== Caenorhabditis elegans scl-13 (SCP-Like extracellular protein) [Q9N5N4] ==

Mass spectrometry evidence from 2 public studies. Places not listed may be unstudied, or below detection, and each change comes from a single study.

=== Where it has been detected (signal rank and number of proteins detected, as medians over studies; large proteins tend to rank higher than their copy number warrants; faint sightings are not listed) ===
  dauer larva; rank 81 of 3100 (1 study)

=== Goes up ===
  whole adult C. elegans worms | daf-2(e1370) vs wild type, both at day 15 of adulthood | quantified only in daf-2 day 15 (n=4)

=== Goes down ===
  whole daf-2(e1370) mutant Caenorhabditis elegans larvae | L3 larvae (exiting dauer) vs dauer larvae | quantified only in dauer (n=3)